B-cell antigen receptor complex-associated protein alpha chain (Cd79a), Mus musculus

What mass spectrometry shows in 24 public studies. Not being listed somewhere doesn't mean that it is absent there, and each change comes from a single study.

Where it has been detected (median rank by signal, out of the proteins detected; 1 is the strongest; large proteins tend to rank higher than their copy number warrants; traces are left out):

marginal zone B cells	no. 450 of 4900 (1 study)
splenic marginal zone B cells	no. 450 of 4900 (1 study)
spleen B cells	no. 700 of 5900 (2 studies, 660 to 740)
activated B cells	no. 940 of 7800 (2 studies, 800 to 1100)
pre-B cells	no. 900 of 3000 (2 studies, 770 to 1000)
peritoneal exudate cells	no. 1500 of 4700 (1 study)
B cells	no. 1900 of 6000 (3 studies, 620 to 4000)
spleen	no. 2000 of 6100 (11 studies, middle half 1100 to 2600)
bone marrow pro/pre-B cells	no. 1700 of 4200 (1 study)
muscle	no. 1700 of 3500 (1 study)
splenic red pulp macrophages	no. 2800 of 6400 (1 study)
peritoneal mast cells	no. 2500 of 4700 (1 study)
lung	no. 6700 of 9700 (1 study)

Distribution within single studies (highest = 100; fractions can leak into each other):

spleen 100, lung 5

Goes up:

rapamycin vs no rapamycin, both with anti-IgM + anti-CD40 + IL-4 [primary B cells from mouse lymph nodes, activated in culture]: 1.7× (n=3)
leukemia with heterozygous mutant IL7R vs control pro/pre-B cells [sorted CD45-intermediate B220-intermediate IgM-negative pro- and pre-B cell precursors from bone marrow of mice]: 2× (n=3)
4 weeks vs 1 week of age [spleen of C57BL/6J mice]: 4.2× (n=10)

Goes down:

activated vs naive [primary B cells from mouse lymph nodes]: 3.6× (n=3)
anti-CD40 + IL-4 (40 h) vs naive [B cells purified from lymph nodes of adult C57BL/6 mice]: 1.5× (n=3)
anti-IgM (40 h) vs naive [B cells purified from lymph nodes of adult C57BL/6 mice]: 3.6× (n=3)
anti-IgM + anti-CD40 (40 h) vs naive [B cells purified from lymph nodes of adult C57BL/6 mice]: 4.8× (n=3)
anti-IgM + anti-CD40 + IL-4 (40 h) vs naive [B cells purified from lymph nodes of adult C57BL/6 mice]: 7.4× (n=3)
anti-IgM + IL-4 (40 h) vs naive [B cells purified from lymph nodes of adult C57BL/6 mice]: 6.4× (n=3)
bispecific anti-sclerostin/DKK1 antibody vs vehicle, in chronic kidney disease mice [tibial bone marrow of adult male C57BL/6JCrl mice]: 1.9× (n=5)

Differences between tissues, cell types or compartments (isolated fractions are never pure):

thymus vs spleen [Mus musculus]: quantified only in spleen (n=3)